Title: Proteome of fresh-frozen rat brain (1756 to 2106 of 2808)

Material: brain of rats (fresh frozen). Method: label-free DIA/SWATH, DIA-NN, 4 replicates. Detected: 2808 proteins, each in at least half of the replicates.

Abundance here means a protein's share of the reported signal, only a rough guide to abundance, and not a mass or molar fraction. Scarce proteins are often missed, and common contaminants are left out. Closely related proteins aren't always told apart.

rank,gene name,name,amount (ppm),seen in
1756,Tmem126a,Transmembrane protein 126A,24,3/4
1757,Wipf3,WAS/WASL-interacting protein family member 3,24,3/4
1758,D2hgdh,"D-2-hydroxyglutarate dehydrogenase, mitochondrial",24,4/4
1759,Pgam5,"Serine/threonine-protein phosphatase PGAM5, mitochondrial",24,4/4
1760,Nqo1,NAD(P)H dehydrogenase [quinone] 1,24,4/4
1761,Necab2,N-terminal EF-hand calcium-binding protein 2,24,4/4
1762,Nat8l,N-acetylaspartate synthetase,24,4/4
1763,Atat1,Alpha-tubulin N-acetyltransferase 1,24,4/4
1764,Ndufaf5,"Arginine-hydroxylase NDUFAF5, mitochondrial",24,4/4
1765,Manf,Mesencephalic astrocyte-derived neurotrophic factor,24,4/4
1766,Fn1,Fibronectin,24,4/4
1767,Stx6,Syntaxin-6,24,4/4
1768,Plod3,Multifunctional procollagen lysine hydroxylase and glycosyltransferase LH3,24,4/4
1769,Tfam,"Transcription factor A, mitochondrial",24,4/4
1770,Atcay,Caytaxin,24,4/4
1771,Agrn,Agrin,24,4/4
1772,Fnta,Protein farnesyltransferase/geranylgeranyltransferase type-1 subunit alpha,24,4/4
1773,Tubg1,Tubulin gamma-1 chain,24,4/4
1774,Ccdc127,Coiled-coil domain-containing protein 127,24,4/4
1775,Tagln,Transgelin,24,4/4
1776,Olfm1,Noelin,24,4/4
1777,Magoh,Protein mago nashi homolog,24,4/4
1778,Gripap1,GRIP1-associated protein 1,24,4/4
1779,Prkca,Protein kinase C alpha type,24,4/4
1780,Ciapin1,Anamorsin,24,4/4
1781,Kcnc1,Voltage-gated potassium channel KCNC1,24,3/4
1782,Nenf,Neudesin,24,4/4
1783,Nek7,Serine/threonine-protein kinase Nek7,24,4/4
1784,Klhl10,Kelch-like protein 10,24,2/4
1785,Gucy1a1,Guanylate cyclase soluble subunit alpha-1,24,4/4
1786,Ide,Insulin-degrading enzyme,24,4/4
1787,Abcb8,Mitochondrial potassium channel ATP-binding subunit,24,4/4
1788,Ttc9c,Tetratricopeptide repeat protein 9C,24,4/4
1789,Ckmt2,"Creatine kinase S-type, mitochondrial",24,2/4
1790,Slc4a10,Sodium-driven chloride bicarbonate exchanger,24,4/4
1791,Prpf38b,Pre-mRNA-splicing factor 38B,24,2/4
1792,Ccdc51,Mitochondrial potassium channel,24,4/4
1793,Gpsm1,G-protein-signaling modulator 1,23,4/4
1794,Spryd4,SPRY domain-containing protein 4,23,4/4
1795,Acad11,Acyl-CoA dehydrogenase family member 11,23,4/4
1796,Msra,Mitochondrial peptide methionine sulfoxide reductase,23,4/4
1797,Eif3g,Eukaryotic translation initiation factor 3 subunit G,23,4/4
1798,F2,Prothrombin,23,4/4
1799,Kcnma1,Calcium-activated potassium channel subunit alpha-1,23,4/4
1800,Mtor,Serine/threonine-protein kinase mTOR,23,4/4
1801,Septin12,Septin-12,23,4/4
1802,Nedd4,E3 ubiquitin-protein ligase NEDD4,23,4/4
1803,Srsf6,Serine/arginine-rich splicing factor 6,23,4/4
1804,Sec13,Protein SEC13 homolog,23,4/4
1805,Camkk2,Calcium/calmodulin-dependent protein kinase kinase 2,23,4/4
1806,Vps36,Vacuolar protein-sorting-associated protein 36,23,4/4
1807,Sh2b1,SH2B adapter protein 1,23,4/4
1808,Csnk1a1,Casein kinase I isoform alpha,23,4/4
1809,Deup1,Deuterosome assembly protein 1,23,4/4
1810,Lrrc8a,Volume-regulated anion channel subunit LRRC8A,23,4/4
1811,Th,Tyrosine 3-monooxygenase,23,4/4
1812,Synpo,Synaptopodin,23,4/4
1813,Pygl,"Glycogen phosphorylase, liver form",23,4/4
1814,Arfip2,Arfaptin-2,23,4/4
1815,Nlgn2,Neuroligin-2,23,4/4
1816,Srr,Serine racemase,23,4/4
1817,Psph,Phosphoserine phosphatase,23,4/4
1818,Sgpl1,Sphingosine-1-phosphate lyase 1,23,4/4
1819,Plbd2,Putative phospholipase B-like 2,23,4/4
1820,Grm2,Metabotropic glutamate receptor 2,23,4/4
1821,Hmgn2,Non-histone chromosomal protein HMG-17,23,4/4
1822,Ptk2b,Protein-tyrosine kinase 2-beta,23,4/4
1823,Cacna2d3,Voltage-dependent calcium channel subunit alpha-2/delta-3,23,4/4
1824,Tm9sf2,Transmembrane 9 superfamily member 2,23,4/4
1825,Nudt5,ADP-sugar pyrophosphatase,23,4/4
1826,Prpf6,Pre-mRNA-processing factor 6,23,4/4
1827,C4,Complement C4,23,4/4
1828,Atg7,Ubiquitin-like modifier-activating enzyme ATG7,23,4/4
1829,Rbbp9,Serine hydrolase RBBP9,23,4/4
1830,Tsnax,Translin-associated protein X,23,4/4
1831,Erc2,ERC protein 2,23,4/4
1832,Mff,Mitochondrial fission factor,23,4/4
1833,Ndufaf4,NADH dehydrogenase [ubiquinone] 1 alpha subcomplex assembly factor 4,23,4/4
1834,Gak,Cyclin-G-associated kinase,23,4/4
1835,Clybl,"Citramalyl-CoA lyase, mitochondrial",23,4/4
1836,Pde4d,"3',5'-cyclic-AMP phosphodiesterase 4D",23,4/4
1837,Thnsl2,Threonine synthase-like 2,23,4/4
1838,Ptk2,Focal adhesion kinase 1,23,4/4
1839,Arhgef7,Rho guanine nucleotide exchange factor 7,22,4/4
1840,Adgrl1,Adhesion G protein-coupled receptor L1,22,4/4
1841,Ddx25,ATP-dependent RNA helicase DDX25,22,4/4
1842,Plcd1,"1-phosphatidylinositol 4,5-bisphosphate phosphodiesterase delta-1",22,4/4
1843,Yes1/Src,Tyrosine-protein kinase Yes,22,4/4
1844,Acbd6,Acyl-CoA-binding domain-containing protein 6,22,4/4
1845,Rasa1,Ras GTPase-activating protein 1,22,4/4
1846,Dlgap3,Disks large-associated protein 3,22,4/4
1847,Bcl2l1,Bcl-2-like protein 1,22,4/4
1848,Rab3gap1,Rab3 GTPase-activating protein catalytic subunit,22,4/4
1849,Fxr1,RNA-binding protein FXR1,22,3/4
1850,Pank4,4'-phosphopantetheine phosphatase,22,4/4
1851,Prkaa1,5'-AMP-activated protein kinase catalytic subunit alpha-1,22,4/4
1852,Chd5,Chromodomain-helicase-DNA-binding protein 5,22,4/4
1853,Vti1b,Vesicle transport through interaction with t-SNAREs homolog 1B,22,4/4
1854,Nasp,Nuclear autoantigenic sperm protein,22,3/4
1855,Gjc2,Gap junction gamma-2 protein,22,4/4
1856,Cyth2,Cytohesin-2,22,4/4
1857,Gls2,"Glutaminase liver isoform, mitochondrial",22,4/4
1858,Grb14,Growth factor receptor-bound protein 14,22,4/4
1859,Ttc19,"Tetratricopeptide repeat protein 19, mitochondrial",22,4/4
1860,Sycp2,Synaptonemal complex protein 2,22,4/4
1861,Tmed5,Transmembrane emp24 domain-containing protein 5,22,4/4
1862,Gpcpd1,Glycerophosphocholine phosphodiesterase GPCPD1,22,4/4
1863,Crtc1,CREB-regulated transcription coactivator 1,22,4/4
1864,Smad5,Mothers against decapentaplegic homolog 5,22,4/4
1865,Pitpnb,Phosphatidylinositol transfer protein beta isoform,22,4/4
1866,Prkar1b,cAMP-dependent protein kinase type I-beta regulatory subunit,22,4/4
1867,Slc44a2,Choline transporter-like protein 2,22,4/4
1868,Metap2,Methionine aminopeptidase 2,22,4/4
1869,Ache,Acetylcholinesterase,22,4/4
1870,Nrn1,Neuritin,22,4/4
1871,Gabbr2,Gamma-aminobutyric acid type B receptor subunit 2,21,4/4
1872,Cdc42bpb,Serine/threonine-protein kinase MRCK beta,21,4/4
1873,Cd63,CD63 antigen,21,3/4
1874,Ptpmt1,Phosphatidylglycerophosphatase and protein-tyrosine phosphatase 1,21,4/4
1875,Nid1,Nidogen-1,21,4/4
1876,Fyn,Tyrosine-protein kinase Fyn,21,4/4
1877,Celf1,CUGBP Elav-like family member 1,21,4/4
1878,Unc13a,Protein unc-13 homolog A,21,4/4
1879,Nlgn1/Nlgn2,Neuroligin-1,21,4/4
1880,Ilk,Scaffold protein ILK,21,4/4
1881,Renbp,N-acylglucosamine 2-epimerase,21,4/4
1882,Mvk,Mevalonate kinase,21,4/4
1883,Nploc4,Nuclear protein localization protein 4 homolog,21,4/4
1884,Agfg1,Arf-GAP domain and FG repeat-containing protein 1,21,4/4
1885,Rpl29,Large ribosomal subunit protein eL29,21,4/4
1886,Clvs1/Clvs2,Clavesin-1,21,4/4
1887,P3h1,Prolyl 3-hydroxylase 1,21,4/4
1888,Nptxr,Neuronal pentraxin receptor,21,4/4
1889,Habp4,Intracellular hyaluronan-binding protein 4,21,4/4
1890,Rwdd1,RWD domain-containing protein 1,21,4/4
1891,Dcps,m7GpppX diphosphatase,21,4/4
1892,Crbn,Protein cereblon,21,4/4
1893,Selenow,Selenoprotein W,21,4/4
1894,Ncstn,Nicastrin,21,4/4
1895,Tkfc,Triokinase/FMN cyclase,21,4/4
1896,Pelo,Protein pelota homolog,21,4/4
1897,Armcx3,Armadillo repeat-containing X-linked protein 3,21,4/4
1898,Hmgcl,"Hydroxymethylglutaryl-CoA lyase, mitochondrial",21,4/4
1899,Sel1l,Protein sel-1 homolog 1,21,4/4
1900,Creld1,Protein disulfide isomerase Creld1,21,4/4
1901,Naga,Alpha-N-acetylgalactosaminidase,21,4/4
1902,Myadm,Myeloid-associated differentiation marker,21,4/4
1903,Coq6,"Ubiquinone biosynthesis monooxygenase COQ6, mitochondrial",21,4/4
1904,Arhgap35,Rho GTPase-activating protein 35,21,4/4
1905,Rabep1,Rab GTPase-binding effector protein 1,21,4/4
1906,Rab4a,Ras-related protein Rab-4A,21,4/4
1907,Gucy1a2,Guanylate cyclase soluble subunit alpha-2,21,4/4
1908,Man2c1,Alpha-mannosidase 2C1,21,4/4
1909,Sh3kbp1,SH3 domain-containing kinase-binding protein 1,21,4/4
1910,Serpinh1,Serpin H1,21,4/4
1911,Bax,Apoptosis regulator BAX,21,4/4
1912,Cav1,Caveolin-1,21,4/4
1913,Mcam,Cell surface glycoprotein MUC18,21,4/4
1914,Clpb,Mitochondrial disaggregase,21,4/4
1915,Itm2c,Integral membrane protein 2C,21,4/4
1916,Akap1,"A-kinase anchor protein 1, mitochondrial",21,4/4
1917,Cep41,Centrosomal protein of 41 kDa,21,4/4
1918,Lyrm7,Complex III assembly factor LYRM7,21,4/4
1919,Apba1,Amyloid-beta A4 precursor protein-binding family A member 1,21,4/4
1920,Scfd1,Sec1 family domain-containing protein 1,20,4/4
1921,Prune2,Protein prune homolog 2,20,4/4
1922,Gas7,Growth arrest-specific protein 7,20,3/4
1923,Nudt4,Diphosphoinositol polyphosphate phosphohydrolase 2,20,3/4
1924,Nudt9,"ADP-ribose pyrophosphatase, mitochondrial",20,4/4
1925,Csnk1d,Casein kinase I isoform delta,20,4/4
1926,Zranb2,Zinc finger Ran-binding domain-containing protein 2,20,4/4
1927,Cacna1s,Voltage-dependent L-type calcium channel subunit alpha-1S,20,3/4
1928,Pcnp,PEST proteolytic signal-containing nuclear protein,20,4/4
1929,Vac14,Protein VAC14 homolog,20,4/4
1930,Trio,Triple functional domain protein,20,4/4
1931,Exoc5,Exocyst complex component 5,20,4/4
1932,Ptprs,Receptor-type tyrosine-protein phosphatase S,20,4/4
1933,Exoc2,Exocyst complex component 2,20,4/4
1934,Exoc7,Exocyst complex component 7,20,4/4
1935,Cdk18,Cyclin-dependent kinase 18,20,4/4
1936,Ca4,Carbonic anhydrase 4,20,4/4
1937,Glg1,Golgi apparatus protein 1,20,4/4
1938,Tmem176a,Transmembrane protein 176A,20,4/4
1939,Lactb2,Endoribonuclease LACTB2,20,4/4
1940,Gys1,"Glycogen [starch] synthase, muscle",20,4/4
1941,Hdac1,Histone deacetylase 1,20,4/4
1942,Dusp15,Dual specificity protein phosphatase 15,20,4/4
1943,Jpt1,Jupiter microtubule associated homolog 1,20,4/4
1944,Syt6,Synaptotagmin-6,20,4/4
1945,S1pr5,Sphingosine 1-phosphate receptor 5,20,4/4
1946,Pip4k2c,Phosphatidylinositol 5-phosphate 4-kinase type-2 gamma,20,4/4
1947,Lifr,Leukemia inhibitory factor receptor,20,4/4
1948,Faah,Fatty-acid amide hydrolase 1,20,4/4
1949,Hspa13,Heat shock 70 kDa protein 13,20,4/4
1950,Itm2b,Integral membrane protein 2B,20,4/4
1951,Ampd3,AMP deaminase 3,20,4/4
1952,Tbrg4,FAST kinase domain-containing protein 4,20,4/4
1953,Magi1,"Membrane-associated guanylate kinase, WW and PDZ domain-containing protein 1",20,4/4
1954,Rbm4b,RNA-binding protein 4B,20,4/4
1955,Enpep,Glutamyl aminopeptidase,20,2/4
1956,Snx17,Sorting nexin-17,20,4/4
1957,Akr1c15,Aldo-keto reductase family 1 member C15,20,4/4
1958,Atp6ap2,Renin receptor,20,4/4
1959,Ctps2,CTP synthase 2,20,4/4
1960,Appl2,DCC-interacting protein 13-beta,20,4/4
1961,Rhot2,Mitochondrial Rho GTPase 2,20,4/4
1962,Araf,Serine/threonine-protein kinase A-Raf,20,4/4
1963,Acox1,Peroxisomal acyl-coenzyme A oxidase 1,20,4/4
1964,Gde1,Glycerophosphodiester phosphodiesterase 1,20,4/4
1965,Rbfox2,RNA binding protein fox-1 homolog 2,20,4/4
1966,Plg,Plasminogen,19,4/4
1967,Ube4a,Ubiquitin conjugation factor E4 A,19,4/4
1968,Srgap2,SLIT-ROBO Rho GTPase-activating protein 2,19,4/4
1969,Lysmd1,LysM and putative peptidoglycan-binding domain-containing protein 1,19,4/4
1970,Cyp51a1,Lanosterol 14-alpha demethylase,19,4/4
1971,Ptprn2,Receptor-type tyrosine-protein phosphatase N2,19,4/4
1972,Afm,Afamin,19,4/4
1973,Shtn1,Shootin-1,19,4/4
1974,Hbs1l,HBS1-like protein,19,4/4
1975,Copg1,Coatomer subunit gamma-1,19,4/4
1976,Vps33b,Vacuolar protein sorting-associated protein 33B,19,4/4
1977,Q63010,Liver carboxylesterase B-1,19,2/4
1978,Exoc6,Exocyst complex component 6,19,4/4
1979,Coq8a,"Atypical kinase COQ8A, mitochondrial",19,4/4
1980,Mecr,"Enoyl-[acyl-carrier-protein] reductase, mitochondrial",19,4/4
1981,Abcb7,"Iron-sulfur clusters transporter ABCB7, mitochondrial",19,4/4
1982,Mvp,Major vault protein,19,4/4
1983,Skic8,Superkiller complex protein 8,19,4/4
1984,Mtfr1l,Mitochondrial fission regulator 1-like,19,4/4
1985,Synrg,Synergin gamma,19,4/4
1986,Tmem35a,Novel acetylcholine receptor chaperone,19,4/4
1987,Dmac2l,"ATP synthase subunit s, mitochondrial",19,4/4
1988,Ptp4a1,Protein tyrosine phosphatase type IVA 1,19,4/4
1989,Dhcr7,7-dehydrocholesterol reductase,19,4/4
1990,Inpp5j,"Phosphatidylinositol 4,5-bisphosphate 5-phosphatase A",19,4/4
1991,Htt,Huntingtin,19,4/4
1992,Apob,Apolipoprotein B-100,19,4/4
1993,Enpp1,Ectonucleotide pyrophosphatase/phosphodiesterase family member 1,19,2/4
1994,Sdcbp,Syntenin-1,19,4/4
1995,Fam131b,Protein FAM131B,19,4/4
1996,Fkbp1b,Peptidyl-prolyl cis-trans isomerase FKBP1B,19,4/4
1997,Chkb,Choline/ethanolamine kinase,19,4/4
1998,Tmem38a,Trimeric intracellular cation channel type A,19,4/4
1999,Ap3m1,AP-3 complex subunit mu-1,19,4/4
2000,Bpnt2,"Golgi-resident adenosine 3',5'-bisphosphate 3'-phosphatase",19,4/4
2001,Nherf2,Na(+)/H(+) exchange regulatory cofactor NHE-RF2,19,4/4
2002,Tmed7,Transmembrane emp24 domain-containing protein 7,19,4/4
2003,Stim1,Stromal interaction molecule 1,19,4/4
2004,Pars2,"Probable proline--tRNA ligase, mitochondrial",19,4/4
2005,Acsl4,Long-chain-fatty-acid--CoA ligase 4,19,4/4
2006,Naa11,N-alpha-acetyltransferase 11,18,4/4
2007,Lss,Lanosterol synthase,18,4/4
2008,Bnip1,Vesicle transport protein SEC20,18,3/4
2009,Dgkb,Diacylglycerol kinase beta,18,4/4
2010,Spg7,Mitochondrial inner membrane m-AAA protease component paraplegin,18,4/4
2011,Pts,6-pyruvoyl tetrahydrobiopterin synthase,18,3/4
2012,Snap47,Synaptosomal-associated protein 47,18,4/4
2013,Stambp,STAM-binding protein,18,4/4
2014,Pak3,Serine/threonine-protein kinase PAK 3,18,4/4
2015,Cbr4,3-oxoacyl-[acyl-carrier-protein] reductase,18,4/4
2016,Nid2,Nidogen-2,18,4/4
2017,Gpc1,Glypican-1,18,4/4
2018,Anxa2,Annexin A2,18,4/4
2019,Retsat,"All-trans-retinol 13,14-reductase",18,4/4
2020,Asl,Argininosuccinate lyase,18,4/4
2021,Taok1,Serine/threonine-protein kinase TAO1,18,4/4
2022,Kifbp,KIF-binding protein,18,4/4
2023,Ace,Angiotensin-converting enzyme,18,4/4
2024,Slmap,Sarcolemmal membrane-associated protein,18,4/4
2025,Dhrs7b,Dehydrogenase/reductase SDR family member 7B,18,4/4
2026,Grm1,Metabotropic glutamate receptor 1,18,4/4
2027,Mcrip1,Mapk-regulated corepressor-interacting protein 1,18,4/4
2028,Glrx2,"Glutaredoxin-2, mitochondrial",18,4/4
2029,Igbp1,Immunoglobulin-binding protein 1,18,4/4
2030,Mogs,Mannosyl-oligosaccharide glucosidase,18,4/4
2031,Calcoco1,Calcium-binding and coiled-coil domain-containing protein 1,18,4/4
2032,Ubxn1,UBX domain-containing protein 1,18,4/4
2033,Cyp2e1,Cytochrome P450 2E1,18,4/4
2034,Mlycd,"Malonyl-CoA decarboxylase, mitochondrial",18,4/4
2035,Kazn,Kazrin,18,4/4
2036,Csk,Tyrosine-protein kinase CSK,18,4/4
2037,Aimp2,Aminoacyl tRNA synthase complex-interacting multifunctional protein 2,18,4/4
2038,Mavs,Mitochondrial antiviral-signaling protein,18,4/4
2039,Grin2b,"Glutamate receptor ionotropic, NMDA 2B",18,4/4
2040,Cavin2,Caveolae-associated protein 2,18,4/4
2041,Gpr37,Prosaposin receptor GPR37,18,4/4
2042,Pam,Peptidylglycine alpha-amidating monooxygenase,18,4/4
2043,Cog7,Conserved oligomeric Golgi complex subunit 7,18,3/4
2044,Khdrbs3,"KH domain-containing, RNA-binding, signal transduction-associated protein 3",18,4/4
2045,Eif2s3,"Eukaryotic translation initiation factor 2 subunit 3, X-linked",18,4/4
2046,Ptbp1,Polypyrimidine tract-binding protein 1,18,4/4
2047,Kif27,Kinesin-like protein KIF27,18,4/4
2048,Kcnq2,Potassium voltage-gated channel subfamily KQT member 2,18,4/4
2049,Supv3l1,"ATP-dependent RNA helicase SUPV3L1, mitochondrial",18,4/4
2050,Vipas39,Spermatogenesis-defective protein 39 homolog,18,4/4
2051,Ppp6c,Serine/threonine-protein phosphatase 6 catalytic subunit,18,4/4
2052,Rasgrp2,RAS guanyl-releasing protein 2,18,4/4
2053,Ermp1,Endoplasmic reticulum metallopeptidase 1,18,4/4
2054,Eif3i,Eukaryotic translation initiation factor 3 subunit I,18,4/4
2055,Akt2,RAC-beta serine/threonine-protein kinase,18,4/4
2056,Scn1b,Sodium channel regulatory subunit beta-1,18,4/4
2057,Prpsap1,Phosphoribosyl pyrophosphate synthase-associated protein 1,18,4/4
2058,Myo1c,Unconventional myosin-Ic,18,3/4
2059,Anp32e,Acidic leucine-rich nuclear phosphoprotein 32 family member E,18,4/4
2060,P08932,T-kininogen 2,18,4/4
2061,Mark2,Serine/threonine-protein kinase MARK2,18,4/4
2062,Ido2,"Indoleamine 2,3-dioxygenase 2",17,4/4
2063,Strn3,Striatin-3,17,4/4
2064,Emc2,ER membrane protein complex subunit 2,17,4/4
2065,Ptpn9,Tyrosine-protein phosphatase non-receptor type 9,17,4/4
2066,Slc30a1,Proton-coupled zinc antiporter SLC30A1,17,4/4
2067,Shank1,SH3 and multiple ankyrin repeat domains protein 1,17,4/4
2068,Trim9,E3 ubiquitin-protein ligase TRIM9,17,4/4
2069,Eps8,Epidermal growth factor receptor kinase substrate 8,17,4/4
2070,Golga4,Golgin subfamily A member 4,17,4/4
2071,Slk,STE20-like serine/threonine-protein kinase,17,4/4
2072,Cfap36,Cilia- and flagella-associated protein 36,17,4/4
2073,Rab9a,Ras-related protein Rab-9A,17,4/4
2074,Nolc1,Nucleolar and coiled-body phosphoprotein 1,17,4/4
2075,Clpx,"ATP-dependent clpX-like chaperone, mitochondrial",17,4/4
2076,Usp15,Ubiquitin carboxyl-terminal hydrolase 15,17,4/4
2077,Pfkfb3/Pfkfb1/Pfkfb4/…,"6-phosphofructo-2-kinase/fructose-2,6-bisphosphatase 3",17,4/4
2078,Mrpl38,Large ribosomal subunit protein mL38,17,4/4
2079,Mrpl40,Large ribosomal subunit protein mL40,17,3/4
2080,RT1-Aw2,"Class I histocompatibility antigen, Non-RT1.A alpha-1 chain",17,4/4
2081,Cpox,"Oxygen-dependent coproporphyrinogen-III oxidase, mitochondrial",17,4/4
2082,Csnk1g1/Csnk1g3,Casein kinase I isoform gamma-1,17,4/4
2083,Gorasp2,Golgi reassembly-stacking protein 2,17,4/4
2084,Snap23,Synaptosomal-associated protein 23,17,4/4
2085,Dhodh,"Dihydroorotate dehydrogenase (quinone), mitochondrial",17,4/4
2086,Nrdc,Nardilysin,17,4/4
2087,Tbcel,Tubulin-specific chaperone cofactor E-like protein,17,4/4
2088,Mvd,Diphosphomevalonate decarboxylase,17,4/4
2089,Brox,BRO1 domain-containing protein BROX,17,4/4
2090,Nrxn2,Neurexin-2,17,4/4
2091,Tecpr1,Tectonin beta-propeller repeat-containing protein 1,17,4/4
2092,Gtf2i,General transcription factor II-I,17,4/4
2093,Tmed2,Transmembrane emp24 domain-containing protein 2,17,4/4
2094,Ier3ip1,Immediate early response 3-interacting protein 1,17,4/4
2095,Thrap3,Thyroid hormone receptor-associated protein 3,17,4/4
2096,Numb,Protein numb homolog,17,4/4
2097,Arfgef2,Brefeldin A-inhibited guanine nucleotide-exchange protein 2,17,4/4
2098,Scg3,Secretogranin-3,17,4/4
2099,Kcnab1,Voltage-gated potassium channel subunit beta-1,17,4/4
2100,Gmppa,Mannose-1-phosphate guanylyltransferase regulatory subunit alpha,17,4/4
2101,Atg5,Autophagy protein 5,17,4/4
2102,Vwa5a,von Willebrand factor A domain-containing protein 5A,17,4/4
2103,Ccs,Copper chaperone for superoxide dismutase,17,4/4
2104,Osgep,tRNA N6-adenosine threonylcarbamoyltransferase,17,4/4
2105,Myl12b/Myl9,Myosin regulatory light chain 12B,17,4/4
2106,Scpep1,Retinoid-inducible serine carboxypeptidase,17,4/4